Proteome of exosomes released by LPS-stimulated mouse bone marrow-derived macrophages (β-catenin floxed controls) (1 to 416 of 832)

Bone marrow cells from mice carrying floxed β-catenin alleles without Cre were grown into macrophages with L929-conditioned medium. The macrophages were stimulated with bacterial lipopolysaccharide (LPS) for 6 hours, then cultured in fresh medium for 48 hours. Exosomes were collected from the culture supernatant by differential ultracentrifugation and analysed by label-free mass spectrometry. These cells serve as the wild-type reference for a myeloid-specific β-catenin knockout, which the study links to macrophage control of regulatory T cell differentiation through exosomal cargo.

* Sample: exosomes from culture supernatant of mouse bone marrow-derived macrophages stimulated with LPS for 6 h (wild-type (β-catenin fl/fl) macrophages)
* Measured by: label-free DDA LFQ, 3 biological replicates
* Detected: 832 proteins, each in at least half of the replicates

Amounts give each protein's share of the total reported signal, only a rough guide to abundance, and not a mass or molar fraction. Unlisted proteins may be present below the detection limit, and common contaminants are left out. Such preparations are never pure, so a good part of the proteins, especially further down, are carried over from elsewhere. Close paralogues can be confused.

1. Actin, cytoplasmic 1 (Actb)	7.7%
2. Pyruvate kinase PKM (Pkm)	2.9%
3. Complement C3 (C3)	2.9%
4. Thrombospondin-1 (Thbs1)	2.1%
5. Galectin-3-binding protein (Lgals3bp)	2%
6. Cathepsin S (Ctss)	1.7%
7. Peroxiredoxin-1 (Prdx1)	1.7%
8. Annexin A2 (Anxa2)	1.6%
9. Alpha-enolase (Eno1)	1.6%
10. Tubulin alpha-1B chain (Tuba1b)	1.5%
11. Cathepsin B (Ctsb)	1.4%
12. Cathepsin D (Ctsd)	1.4%
13. Heat shock cognate 71 kDa protein (Hspa8)	1.3%
14. Ferritin heavy chain (Fth1)	1.2%
15. Elongation factor 1-alpha 1 (Eef1a1)	1.2%
16. Plastin-2 (Lcp1)	1.1%
17. Complement factor B (Cfb)	1%
18. Filamin-A (Flna)	1%
19. Peptidyl-prolyl cis-trans isomerase A (Ppia)	0.95%
20. Clathrin heavy chain 1 (Cltc)	0.94%
21. Annexin A5 (Anxa5)	0.88%
22. Fructose-bisphosphate aldolase A (Aldoa)	0.87%
23. Profilin-1 (Pfn1)	0.83%
24. Tubulin beta-4B chain (Tubb4b)	0.83%
25. Heat shock protein HSP 90-alpha (Hsp90aa1)	0.79%
26. Lysozyme C-2 (Lyz2)	0.73%
27. Apolipoprotein E (Apoe)	0.71%
28. Major vault protein (Mvp)	0.69%
29. UMP-CMP kinase 2, mitochondrial (Cmpk2)	0.69%
30. Elongation factor 2 (Eef2)	0.67%
31. Fibronectin (Fn1)	0.67%
32. Dipeptidyl peptidase 1 (Ctsc)	0.67%
33. Complement C1q subcomponent subunit C (C1qc)	0.63%
34. Myosin-9 (Myh9)	0.62%
35. Ubiquitin-ribosomal protein eS31 fusion protein (Rps27a/Uba52/Ubb/…)	0.61%
36. Heat shock protein HSP 90-beta (Hsp90ab1)	0.58%
37. L-lactate dehydrogenase A chain (Ldha)	0.57%
38. Moesin (Msn)	0.56%
39. Annexin A4 (Anxa4)	0.54%
40. WD repeat-containing protein 1 (Wdr1)	0.53%
41. Tubulin beta-5 chain (Tubb5)	0.53%
42. Phosphoglycerate mutase 1 (Pgam1)	0.52%
43. 14-3-3 protein epsilon (Ywhae)	0.52%
44. Annexin A1 (Anxa1)	0.51%
45. Vimentin (Vim)	0.48%
46. Transforming growth factor-beta-induced protein ig-h3 (Tgfbi)	0.47%
47. Prolow-density lipoprotein receptor-related protein 1 (Lrp1)	0.46%
48. Actin-related protein 3 (Actr3)	0.45%
49. Progranulin (Grn)	0.44%
50. Platelet-activating factor acetylhydrolase (Pla2g7)	0.43%
51. Purine nucleoside phosphorylase (Pnp)	0.42%
52. Guanine nucleotide-binding protein G(i) subunit alpha-2 (Gnai2)	0.42%
53. Phospholipid transfer protein (Pltp)	0.42%
54. Cofilin-1 (Cfl1)	0.41%
55. Galectin-1 (Lgals1)	0.4%
56. Neutrophil gelatinase-associated lipocalin (Lcn2)	0.39%
57. Procollagen-lysine,2-oxoglutarate 5-dioxygenase 1 (Plod1)	0.39%
58. Phosphoglycerate kinase 1 (Pgk1)	0.39%
59. Galectin-3 (Lgals3)	0.38%
60. Cathepsin Z (Ctsz)	0.38%
61. Transitional endoplasmic reticulum ATPase (Vcp)	0.36%
62. Talin-1 (Tln1)	0.35%
63. H-2 class I histocompatibility antigen, D-B alpha chain (H2-D1/H2-L)	0.35%
64. 14-3-3 protein zeta/delta (Ywhaz)	0.35%
65. Coronin-1A (Coro1a)	0.34%
66. Legumain (Lgmn)	0.34%
67. Ras GTPase-activating-like protein IQGAP1 (Iqgap1)	0.33%
68. Rho GDP-dissociation inhibitor 1 (Arhgdia)	0.33%
69. Integrin beta-2 (Itgb2)	0.33%
70. Peroxiredoxin-4 (Prdx4)	0.33%
71. Transketolase (Tkt)	0.32%
72. Sodium/potassium-transporting ATPase subunit alpha-1 (Atp1a1)	0.32%
73. S-formylglutathione hydrolase (Esd)	0.31%
74. Properdin (Cfp)	0.31%
75. Beta-2-microglobulin (B2m)	0.3%
76. Histone H4 (H4c1)	0.3%
77. Glyceraldehyde-3-phosphate dehydrogenase (Gapdh)	0.3%
78. 6-phosphogluconate dehydrogenase, decarboxylating (Pgd)	0.3%
79. Integrin alpha-M (Itgam)	0.29%
80. Annexin A3 (Anxa3)	0.29%
81. Rab GDP dissociation inhibitor beta (Gdi2)	0.29%
82. Ferritin light chain 1 (Ftl1)	0.28%
83. Lysosomal alpha-mannosidase (Man2b1)	0.28%
84. Collagen alpha-1(XVIII) chain (Col18a1)	0.27%
85. Triosephosphate isomerase (Tpi1)	0.27%
86. Guanine nucleotide-binding protein G(I)/G(S)/G(T) subunit beta-2 (Gnb2)	0.27%
87. Coactosin-like protein (Cotl1)	0.27%
88. Lysosomal protective protein (Ctsa)	0.27%
89. Interleukin-1 receptor antagonist protein (Il1rn)	0.26%
90. Complement C1q subcomponent subunit B (C1qb)	0.26%
91. Cytosolic non-specific dipeptidase (Cndp2)	0.26%
92. Endoplasmic reticulum chaperone BiP (Hspa5)	0.26%
93. Actin-related protein 2/3 complex subunit 1B (Arpc1b)	0.25%
94. Macrophage-capping protein (Capg)	0.25%
95. Dihydropyrimidinase-related protein 2 (Dpysl2)	0.25%
96. Adenylyl cyclase-associated protein 1 (Cap1)	0.24%
97. Annexin A6 (Anxa6)	0.24%
98. Histone H3.2 (H3c2)	0.24%
99. Ras-related protein Rab-7a (Rab7a)	0.23%
100. Proteasome subunit alpha type-7 (Psma7)	0.22%
101. Beta-glucuronidase (Gusb)	0.21%
102. Aldo-keto reductase family 1 member A1 (Akr1a1)	0.21%
103. Rho GDP-dissociation inhibitor 2 (Arhgdib)	0.21%
104. Adenosylhomocysteinase (Ahcy)	0.2%
105. Lipoprotein lipase (Lpl)	0.2%
106. ADP-ribosylation factor 3 (Arf3/Arf1/Arf5)	0.2%
107. Receptor-type tyrosine-protein phosphatase C (Ptprc)	0.2%
108. Cytoplasmic dynein 1 heavy chain 1 (Dync1h1)	0.2%
109. Ubiquitin-like modifier-activating enzyme 1 (Uba1)	0.2%
110. Aminopeptidase N (Anpep)	0.2%
111. Ras-related protein Rap-1b (Rap1b)	0.2%
112. Ribonuclease inhibitor (Rnh1)	0.19%
113. NADPH oxidase 2 (Cybb)	0.19%
114. Nucleolin (Ncl)	0.19%
115. Proteasome subunit beta type-4 (Psmb4)	0.19%
116. Proteasome subunit alpha type-6 (Psma6)	0.19%
117. Glucose-6-phosphate isomerase (Gpi)	0.19%
118. Procathepsin L (Ctsl)	0.18%
119. 14-3-3 protein beta/alpha (Ywhab)	0.18%
120. Proteasome subunit beta type-1 (Psmb1)	0.18%
121. Actin-related protein 2/3 complex subunit 2 (Arpc2)	0.18%
122. Tyrosine-protein phosphatase non-receptor type 6 (Ptpn6)	0.18%
123. Aminopeptidase B (Rnpep)	0.17%
124. Prosaposin (Psap)	0.17%
125. Tubulin alpha-4A chain (Tuba4a)	0.17%
126. Lactadherin (Mfge8)	0.16%
127. GTP-binding nuclear protein Ran (Ran)	0.16%
128. Fatty acid-binding protein 5 (Fabp5)	0.16%
129. Collagen alpha-1(I) chain (Col1a1)	0.16%
130. T-complex protein 1 subunit beta (Cct2)	0.16%
131. Alpha-actinin-4 (Actn4)	0.16%
132. Flavin reductase (NADPH) (Blvrb)	0.15%
133. Complement C1q subcomponent subunit A (C1qa)	0.15%
134. EH domain-containing protein 1 (Ehd1)	0.15%
135. Fermitin family homolog 3 (Fermt3)	0.15%
136. V-type proton ATPase catalytic subunit A (Atp6v1a)	0.15%
137. Adenine phosphoribosyltransferase (Aprt)	0.15%
138. Dual specificity mitogen-activated protein kinase kinase 1 (Map2k1)	0.15%
139. Ras-related protein Rab-11B (Rab11b/Rab11a)	0.15%
140. Peroxiredoxin-2 (Prdx2)	0.14%
141. Small ribosomal subunit protein RACK1 (Rack1)	0.14%
142. Argininosuccinate synthase (Ass1)	0.14%
143. F-actin-capping protein subunit beta (Capzb)	0.14%
144. Deoxynucleoside triphosphate triphosphohydrolase SAMHD1 (Samhd1)	0.14%
145. Coronin-1C (Coro1c)	0.14%
146. V-type proton ATPase subunit B, brain isoform (Atp6v1b2)	0.14%
147. Actin-related protein 2 (Actr2)	0.14%
148. Histone H2B type 1-P (Hist1h2bp/H2bc12/H2bc4/…)	0.14%
149. Glucose-6-phosphate 1-dehydrogenase X (G6pdx)	0.14%
150. Programmed cell death 6-interacting protein (Pdcd6ip)	0.14%
151. H-2 class I histocompatibility antigen, K-B alpha chain (H2-K1)	0.13%
152. Endoplasmin (Hsp90b1)	0.13%
153. Rho-related GTP-binding protein RhoG (Rhog)	0.13%
154. Interferon-induced protein with tetratricopeptide repeats 3 (Ifit3)	0.13%
155. Serum amyloid A-3 protein (Saa3)	0.13%
156. Ras-related protein Rab-1B (Rab1b)	0.13%
157. Proteasome subunit alpha type-4 (Psma4)	0.13%
158. Proteasome subunit alpha type-2 (Psma2)	0.12%
159. Cystatin-B (Cstb)	0.12%
160. Peroxiredoxin-5, mitochondrial (Prdx5)	0.12%
161. Chloride intracellular channel protein 1 (Clic1)	0.12%
162. Ras-related protein Rab-5C (Rab5c)	0.12%
163. Proteasome subunit beta type-3 (Psmb3)	0.12%
164. Elongation factor 1-gamma (Eef1g)	0.12%
165. Cell division control protein 42 homolog (Cdc42)	0.12%
166. Isocitrate dehydrogenase [NADP] cytoplasmic (Idh1)	0.12%
167. Heat shock 70 kDa protein 1A (Hspa1a/Hspa1b)	0.12%
168. Interferon-induced protein with tetratricopeptide repeats 2 (Ifit2)	0.12%
169. Tropomyosin alpha-3 chain (Tpm3/Tpm1)	0.12%
170. Antiviral innate immune response effector IFIT1 (Ifit1)	0.12%
171. Transaldolase (Taldo1)	0.11%
172. Heterogeneous nuclear ribonucleoprotein A3 (Hnrnpa3)	0.11%
173. F-actin-capping protein subunit alpha-2 (Capza2)	0.11%
174. Transgelin-2 (Tagln2)	0.11%
175. Cystatin-C (Cst3)	0.11%
176. Transforming protein RhoA (Rhoa/Rhoc)	0.11%
177. Small ribosomal subunit protein eS8 (Rps8)	0.11%
178. Protein S100-A4 (S100a4)	0.11%
179. Syntenin-1 (Sdcbp)	0.1%
180. Transcobalamin-2 (Tcn2)	0.1%
181. Serine/threonine-protein phosphatase 2A catalytic subunit alpha isoform (Ppp2ca/Ppp2cb)	0.1%
182. T-complex protein 1 subunit epsilon (Cct5)	0.1%
183. ATP synthase F(1) complex catalytic subunit beta, mitochondrial (Atp5f1b)	0.1%
184. Transmembrane glycoprotein NMB (Gpnmb)	0.1%
185. Eukaryotic initiation factor 4A-I (Eif4a1)	0.1%
186. Calreticulin (Calr)	0.1%
187. Proteasome subunit alpha type-5 (Psma5)	0.1%
188. Beta-hexosaminidase subunit alpha (Hexa)	0.099%
189. Aldo-keto reductase family 1 member B1 (Akr1b1)	0.098%
190. Ras-related C3 botulinum toxin substrate 2 (Rac2)	0.097%
191. Actin-related protein 2/3 complex subunit 3 (Arpc3)	0.097%
192. Protein disulfide-isomerase (P4hb)	0.096%
193. Protein disulfide-isomerase A3 (Pdia3)	0.095%
194. UDP-N-acetylhexosamine pyrophosphorylase-like protein 1 (Uap1l1)	0.094%
195. Heterogeneous nuclear ribonucleoprotein K (Hnrnpk)	0.093%
196. Ubiquitin-like protein ISG15 (Isg15)	0.093%
197. Stalled ribosome sensor GCN1 (Gcn1)	0.093%
198. BTB/POZ domain-containing protein KCTD12 (Kctd12)	0.093%
199. T-complex protein 1 subunit gamma (Cct3)	0.091%
200. T-complex protein 1 subunit eta (Cct7)	0.091%
201. Ras-related protein Rap-2b (Rap2b)	0.091%
202. ATP synthase F(1) complex subunit alpha, mitochondrial (Atp5f1a)	0.091%
203. Superoxide dismutase [Cu-Zn] (Sod1)	0.091%
204. Proteasome subunit alpha type-1 (Psma1)	0.09%
205. Vacuolar protein sorting-associated protein 35 (Vps35)	0.089%
206. Nucleobindin-1 (Nucb1)	0.089%
207. 14-3-3 protein gamma (Ywhag)	0.088%
208. Histone H2A type 1-I (H2ac13/Hist1h2af/H2ac4/…)	0.086%
209. Proteasome subunit beta type-2 (Psmb2)	0.085%
210. Gelsolin (Gsn)	0.084%
211. Tubulin beta-6 chain (Tubb6)	0.084%
212. Ras-related protein R-Ras (Rras)	0.084%
213. Proteasome subunit alpha type-3 (Psma3)	0.083%
214. Protein Niban 2 (Niban2)	0.083%
215. Serine/threonine-protein phosphatase PP1-beta catalytic subunit (Ppp1cb)	0.082%
216. Nicotinamide phosphoribosyltransferase (Nampt)	0.082%
217. Serine/threonine-protein phosphatase 2A 65 kDa regulatory subunit A alpha isoform (Ppp2r1a)	0.082%
218. Thioredoxin (Txn)	0.082%
219. Guanine nucleotide-binding protein G(I)/G(S)/G(T) subunit beta-1 (Gnb1)	0.082%
220. Creatine kinase B-type (Ckb)	0.082%
221. Proteasome subunit beta type-8 (Psmb8)	0.082%
222. Ras-related protein Rab-6A (Rab6a/Rab6b)	0.082%
223. T-complex protein 1 subunit delta (Cct4)	0.08%
224. Small ribosomal subunit protein eS4 (Rps4x)	0.079%
225. Heterogeneous nuclear ribonucleoproteins A2/B1 (Hnrnpa2b1)	0.079%
226. Aldehyde dehydrogenase, mitochondrial (Aldh2)	0.078%
227. Fatty acid synthase (Fasn)	0.077%
228. Hexokinase-3 (Hk3)	0.075%
229. Small ribosomal subunit protein uS5 (Rps2)	0.073%
230. T-complex protein 1 subunit theta (Cct8)	0.072%
231. Ras-related protein Rab-2A (Rab2a/Rab2b)	0.07%
232. H-2 class I histocompatibility antigen, Q8 alpha chain (H2-Q8)	0.07%
233. ADP/ATP translocase 2 (Slc25a5)	0.07%
234. T-complex protein 1 subunit zeta (Cct6a)	0.07%
235. Pleckstrin (Plek)	0.07%
236. Septin-2 (Septin2)	0.069%
237. Glycogen phosphorylase, liver form (Pygl)	0.069%
238. Protein-glutamine gamma-glutamyltransferase 2 (Tgm2)	0.069%
239. 14-3-3 protein eta (Ywhah)	0.068%
240. Glutathione S-transferase Mu 1 (Gstm1)	0.067%
241. Peroxiredoxin-6 (Prdx6)	0.067%
242. Tubulin alpha-1C chain (Tuba1c)	0.067%
243. L-lactate dehydrogenase B chain (Ldhb)	0.067%
244. Eukaryotic translation initiation factor 5A-1 (Eif5a)	0.067%
245. von Willebrand factor A domain-containing protein 5A (Vwa5a)	0.066%
246. Ras-related protein Rab-14 (Rab14)	0.066%
247. Plasma membrane calcium-transporting ATPase 1 (Atp2b1)	0.065%
248. Renin receptor (Atp6ap2)	0.064%
249. Heat shock 70 kDa protein 4 (Hspa4)	0.063%
250. Coagulation factor XIII A chain (F13a1)	0.063%
251. Bifunctional purine biosynthesis protein ATIC (Atic)	0.062%
252. Synaptic vesicle membrane protein VAT-1 homolog (Vat1)	0.061%
253. Large ribosomal subunit protein uL3 (Rpl3)	0.061%
254. T-complex protein 1 subunit alpha (Tcp1)	0.061%
255. Actin-related protein 2/3 complex subunit 4 (Arpc4)	0.061%
256. Nucleoside diphosphate kinase B (Nme2)	0.06%
257. Ras-related protein Rab-8B (Rab8b)	0.06%
258. Thioredoxin reductase 1, cytoplasmic (Txnrd1)	0.06%
259. Ubiquitin-conjugating enzyme E2 L3 (Ube2l3)	0.059%
260. Extended synaptotagmin-1 (Esyt1)	0.058%
261. Biliverdin reductase A (Blvra)	0.058%
262. Twinfilin-2 (Twf2)	0.057%
263. Cytoplasmic FMR1-interacting protein 1 (Cyfip1)	0.057%
264. Cation-independent mannose-6-phosphate receptor (Igf2r)	0.057%
265. Macrophage colony-stimulating factor 1 receptor (Csf1r)	0.057%
266. Xaa-Pro dipeptidase (Pepd)	0.057%
267. Macrophage migration inhibitory factor (Mif)	0.055%
268. Eukaryotic translation initiation factor 3 subunit A (Eif3a)	0.055%
269. DENN domain-containing protein 5A (Dennd5a)	0.055%
270. Serpin B6 (Serpinb6)	0.054%
271. Collagen alpha-2(I) chain (Col1a2)	0.054%
272. Thrombospondin-4 (Thbs4)	0.054%
273. Ras-related protein Rab-10 (Rab10)	0.054%
274. Signal transducer and activator of transcription 1 (Stat1)	0.053%
275. Collagenase 3 (Mmp13)	0.053%
276. Alcohol dehydrogenase class-3 (Adh5)	0.052%
277. Ras-related protein Rab-1A (Rab1a)	0.052%
278. Scaffold protein ILK (Ilk)	0.051%
279. ADP-ribosylation factor-like protein 8A (Arl8a)	0.051%
280. EH domain-containing protein 4 (Ehd4)	0.051%
281. Extracellular matrix protein 1 (Ecm1)	0.051%
282. Cis-aconitate decarboxylase (Acod1)	0.051%
283. Ubiquitin-conjugating enzyme E2 N (Ube2n)	0.05%
284. Small ribosomal subunit protein uS2 (Rpsa)	0.049%
285. Ras-related protein Rab-32 (Rab32)	0.049%
286. Serine/arginine-rich splicing factor 1 (Srsf1)	0.048%
287. Tyrosine-protein kinase Lyn (Lyn)	0.048%
288. Coatomer subunit beta' (Copb2)	0.047%
289. 26S proteasome non-ATPase regulatory subunit 11 (Psmd11)	0.047%
290. Plasminogen activator inhibitor 1 (Serpine1)	0.047%
291. Small ribosomal subunit protein uS17 (Rps11)	0.046%
292. Ceruloplasmin (Cp)	0.045%
293. Importin subunit beta-1 (Kpnb1)	0.045%
294. V-type proton ATPase subunit d 1 (Atp6v0d1)	0.045%
295. 26S proteasome regulatory subunit 10B (Psmc6)	0.045%
296. Beta-hexosaminidase subunit beta (Hexb)	0.045%
297. 14-3-3 protein theta (Ywhaq)	0.045%
298. 5'-3' exonuclease PLD4 (Pld4)	0.044%
299. Paired immunoglobulin-like receptor B (Pirb)	0.044%
300. Plexin-B2 (Plxnb2)	0.044%
301. Collagen alpha-1(VI) chain (Col6a1)	0.044%
302. Glycine--tRNA ligase (Gars1)	0.044%
303. Monocyte differentiation antigen CD14 (Cd14)	0.043%
304. Guanylate-binding protein 2 (Gbp2)	0.043%
305. Monocarboxylate transporter 4 (Slc16a3)	0.043%
306. Malate dehydrogenase, mitochondrial (Mdh2)	0.042%
307. 26S proteasome non-ATPase regulatory subunit 12 (Psmd12)	0.042%
308. Rab GDP dissociation inhibitor alpha (Gdi1)	0.042%
309. Complement C1q tumor necrosis factor-related protein 3 (C1qtnf3)	0.041%
310. Proteasome subunit beta type-6 (Psmb6)	0.04%
311. F-actin-capping protein subunit alpha-1 (Capza1)	0.04%
312. ATP-citrate synthase (Acly)	0.04%
313. Small ribosomal subunit protein eS26 (Rps26)	0.04%
314. Polyadenylate-binding protein 1 (Pabpc1)	0.039%
315. Proliferating cell nuclear antigen (Pcna)	0.039%
316. Small ribosomal subunit protein eS1 (Rps3a)	0.039%
317. Copine-3 (Cpne3)	0.038%
318. Nidogen-1 (Nid1)	0.038%
319. Dolichyl-diphosphooligosaccharide--protein glycosyltransferase subunit 2 (Rpn2)	0.038%
320. Nucleophosmin (Npm1)	0.038%
321. Translationally-controlled tumor protein (Tpt1)	0.038%
322. NPC intracellular cholesterol transporter 2 (Npc2)	0.038%
323. Coronin-1B (Coro1b)	0.038%
324. Coatomer subunit beta (Copb1)	0.037%
325. Heterogeneous nuclear ribonucleoprotein F (Hnrnpf)	0.037%
326. Heterogeneous nuclear ribonucleoprotein U (Hnrnpu)	0.037%
327. Sodium/nucleoside cotransporter 2 (Slc28a2)	0.037%
328. Catalase (Cat)	0.036%
329. Malate dehydrogenase, cytoplasmic (Mdh1)	0.036%
330. Non-selective voltage-gated ion channel VDAC2 (Vdac2)	0.036%
331. Thyroglobulin (Tg)	0.036%
332. Large ribosomal subunit protein uL10 (Rplp0)	0.036%
333. Integral membrane protein 2B (Itm2b)	0.036%
334. Large ribosomal subunit protein uL30 (Rpl7)	0.036%
335. Sialoadhesin (Siglec1)	0.035%
336. Glucosamine-6-phosphate deaminase 1 (Gnpda1)	0.035%
337. Acid ceramidase (Asah1)	0.035%
338. Aspartate--tRNA ligase, cytoplasmic (Dars1)	0.035%
339. AP-2 complex subunit beta (Ap2b1)	0.034%
340. Proteasome activator complex subunit 2 (Psme2)	0.034%
341. Destrin (Dstn)	0.034%
342. Large ribosomal subunit protein eL6 (Rpl6)	0.034%
343. 4-trimethylaminobutyraldehyde dehydrogenase (Aldh9a1)	0.034%
344. Myosin light polypeptide 6 (Myl6)	0.034%
345. Sorting nexin-2 (Snx2)	0.034%
346. LIM and senescent cell antigen-like-containing domain protein 1 (Lims1)	0.033%
347. Proteasome subunit beta type-10 (Psmb10)	0.033%
348. Superoxide dismutase [Mn], mitochondrial (Sod2)	0.033%
349. Large ribosomal subunit protein uL4 (Rpl4)	0.033%
350. Acid sphingomyelinase-like phosphodiesterase 3b (Smpdl3b)	0.032%
351. Mitogen-activated protein kinase 3 (Mapk3)	0.032%
352. Large ribosomal subunit protein eL20 (Rpl18a)	0.032%
353. V-type proton ATPase subunit E 1 (Atp6v1e1)	0.031%
354. Interferon-activable protein 205-A (Ifi205a/Ifi211)	0.031%
355. Unconventional myosin-Ic (Myo1c)	0.031%
356. Prostaglandin E synthase 3 (Ptges3)	0.031%
357. Ras suppressor protein 1 (Rsu1)	0.031%
358. Tyrosine-protein kinase SYK (Syk)	0.031%
359. Vinculin (Vcl)	0.031%
360. Platelet-activating factor acetylhydrolase IB subunit beta (Pafah1b1)	0.03%
361. Tubulin beta-2B chain (Tubb2b)	0.03%
362. Alpha-centractin (Actr1a)	0.03%
363. High affinity immunoglobulin epsilon receptor subunit gamma (Fcer1g)	0.03%
364. Galactokinase (Galk1)	0.03%
365. Serine/threonine-protein phosphatase 2A 55 kDa regulatory subunit B alpha isoform (Ppp2r2a)	0.03%
366. UTP--glucose-1-phosphate uridylyltransferase (Ugp2)	0.03%
367. ATP-dependent 6-phosphofructokinase, liver type (Pfkl)	0.03%
368. Proteasome activator complex subunit 1 (Psme1)	0.03%
369. Coatomer subunit alpha (Copa)	0.029%
370. Macrophage-expressed gene 1 protein (Mpeg1)	0.029%
371. Glycogen phosphorylase, brain form (Pygb)	0.029%
372. Sodium/potassium-transporting ATPase subunit beta-3 (Atp1b3)	0.029%
373. Immunoglobulin superfamily member 8 (Igsf8)	0.029%
374. Glutathione reductase, mitochondrial (Gsr)	0.028%
375. Septin-7 (Septin7)	0.028%
376. Asparagine--tRNA ligase, cytoplasmic (Nars1)	0.028%
377. Eukaryotic translation initiation factor 3 subunit I (Eif3i)	0.028%
378. Nck-associated protein 1-like (Nckap1l)	0.028%
379. Protein kinase C delta type (Prkcd)	0.028%
380. D-3-phosphoglycerate dehydrogenase (Phgdh)	0.028%
381. Serine--tRNA ligase, cytoplasmic (Sars1)	0.028%
382. Serine/arginine-rich splicing factor 2 (Srsf2)	0.027%
383. Multidrug resistance-associated protein 1 (Abcc1)	0.027%
384. Eukaryotic translation initiation factor 2 subunit 3, Y-linked (Eif2s3y/Eif2s3x)	0.027%
385. Prolyl endopeptidase (Prep)	0.027%
386. 26S proteasome non-ATPase regulatory subunit 3 (Psmd3)	0.027%
387. Xanthine dehydrogenase/oxidase (Xdh)	0.027%
388. Large ribosomal subunit protein eL14 (Rpl14)	0.027%
389. Filamin-B (Flnb)	0.027%
390. Stomatin (Stom)	0.027%
391. UMP-CMP kinase (Cmpk1)	0.026%
392. Phosphatidylethanolamine-binding protein 1 (Pebp1)	0.026%
393. Vacuolar protein sorting-associated protein 26A (Vps26a)	0.026%
394. Contactin-1 (Cntn1)	0.026%
395. AP-2 complex subunit alpha-2 (Ap2a2)	0.025%
396. Osteoclast-stimulating factor 1 (Ostf1)	0.025%
397. Tropomyosin alpha-4 chain (Tpm4)	0.025%
398. Pyridoxal kinase (Pdxk)	0.025%
399. Tyrosine-protein kinase HCK (Hck)	0.025%
400. Poly(rC)-binding protein 1 (Pcbp1)	0.025%
401. Xaa-Pro aminopeptidase 1 (Xpnpep1)	0.024%
402. Interferon-induced transmembrane protein 3 (Ifitm3)	0.024%
403. Integrin alpha-L (Itgal)	0.024%
404. Valine--tRNA ligase (Vars1)	0.024%
405. Insulin-like growth factor-binding protein 2 (Igfbp2)	0.024%
406. cAMP-dependent protein kinase type I-alpha regulatory subunit (Prkar1a)	0.024%
407. Reticulon-4 (Rtn4)	0.024%
408. Nucleosome assembly protein 1-like 1 (Nap1l1)	0.024%
409. Meteorin-like protein (Metrnl)	0.023%
410. Dynamin-2 (Dnm2)	0.023%
411. Ubiquitin thioesterase OTUB1 (Otub1)	0.023%
412. Vacuolar protein sorting-associated protein 29 (Vps29)	0.023%
413. Lysosomal acid glucosylceramidase (Gba1)	0.023%
414. Guanine nucleotide-binding protein subunit alpha-13 (Gna13)	0.023%
415. High affinity immunoglobulin gamma Fc receptor I (Fcgr1)	0.023%
416. C-X-C motif chemokine 10 (Cxcl10)	0.023%

Cytoplasmic actin ranks first, followed by glycolytic enzymes (pyruvate kinase, enolase, aldolase), annexins, tubulins and chaperones, which is typical of extracellular vesicle cargo. Lysosomal cathepsins, lysozyme, complement C3 and factor B also rank high, in line with the secretory activity of activated macrophages, and the interferon-inducible Cmpk2 fits LPS stimulation. Ultracentrifuge pellets also collect soluble secreted proteins and protein aggregates, so not every protein here need be packaged inside vesicles.